== UBR4 (Ubiquitin protein ligase E3 component n-recognin 4), Macaca fascicularis ==

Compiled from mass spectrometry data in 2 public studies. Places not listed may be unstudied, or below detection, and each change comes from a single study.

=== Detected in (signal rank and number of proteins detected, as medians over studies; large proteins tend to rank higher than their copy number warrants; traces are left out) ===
* sperm [no. 420 of 1500 (1 study)]
* cerebral cortex [no. 1100 of 5300 (1 study)]
* spinal cord [no. 1200 of 5200 (1 study)]